High-fat versus control diet: lipids in mouse dorsal root ganglia at 24 weeks

Male C57BL/6 mice ate a 60% fat diet or a 10% fat control diet from 5 weeks of age. Dorsal root ganglia, which contain the sensory neuron cell bodies, were harvested at 24 weeks. Lipids were measured by negative-ion reversed-phase LC-MS. The high-fat diet models obesity-associated peripheral neuropathy.

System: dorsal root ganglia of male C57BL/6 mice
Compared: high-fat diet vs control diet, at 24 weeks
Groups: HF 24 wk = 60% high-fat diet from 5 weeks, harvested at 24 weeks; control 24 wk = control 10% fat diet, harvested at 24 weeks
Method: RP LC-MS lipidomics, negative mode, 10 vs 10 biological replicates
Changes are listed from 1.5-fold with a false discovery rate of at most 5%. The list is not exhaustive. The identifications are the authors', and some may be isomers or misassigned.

Of 318 compounds tested, 5 were higher and none lower in “HF 24 wk” than in “control 24 wk”.

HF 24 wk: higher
PC 32:3: 3.2×, 10/10 agree, q=0.02; PG 42:10: 1.6×, 10/10 agree, q=0.01; FA 18:2: 1.6×, 10/10 agree, q=0.009; PE P-36:5: 1.6×, 8/10 agree, q=0.04; PG 40:8: 1.6×, 10/10 agree, q=0.02.

The species raised by the high-fat diet are mostly polyunsaturated, including PC 32:3 (3.2-fold), PG 42:10, PG 40:8, the plasmalogen PE P-36:5 and free linoleic acid (FA 18:2).